== Thiamine transporter (THI7) in Saccharomyces cerevisiae ==

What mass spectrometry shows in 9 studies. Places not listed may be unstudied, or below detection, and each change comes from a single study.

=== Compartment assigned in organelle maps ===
plasma membrane — yeast cells

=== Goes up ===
Saccharomyces cerevisiae cells | 30 min recovery vs YPE growth, wild type | 5.3x (n=3)
Saccharomyces cerevisiae cells | 2 h recovery vs YPE growth, wild type | 4.2x (n=3)
Saccharomyces cerevisiae cells | PAN3 deletion vs wild type | 1.6x (n=4)

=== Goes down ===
exponentially growing Saccharomyces cerevisiae W303 cells in YEPD medium at 25 °C | ubc4 deletion vs wild type | 1.4x (n=3)
clarified lysate of Saccharomyces cerevisiae BY4742 cells from log-phase culture | desiccated and rehydrated soluble fraction vs total lysate | 2.1x (n=3)

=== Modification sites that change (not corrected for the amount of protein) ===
S560 phosphorylation (Q05998): Saccharomyces cerevisiae cells grown in synthetic dextrose complete medium | rapamycin for 1 h vs untreated, in npr1 deletion cells | 5.4x lower (n=3)
S560 phosphorylation (Q05998): Saccharomyces cerevisiae wild-type cells grown in synthetic dextrose complete medium | nitrogen starvation vs exponential growth, wild type | 1.9x lower (n=6)
S572 phosphorylation (Q05998): Saccharomyces cerevisiae cells grown in synthetic dextrose complete medium | rapamycin for 1 h vs untreated, in npr1 deletion cells | 6.2x lower (n=3)
S572 phosphorylation (Q05998): Saccharomyces cerevisiae wild-type cells grown in synthetic dextrose complete medium | nitrogen starvation vs exponential growth, wild type | 2.7x lower (n=6)
T575 phosphorylation (Q05998): Saccharomyces cerevisiae wild-type cells grown in synthetic dextrose complete medium | nitrogen starvation vs exponential growth, wild type | 2.2x lower (n=6)
T575 phosphorylation (Q05998): Saccharomyces cerevisiae BY4741 cells | starvation vs exponential growth | 3x lower (n=2)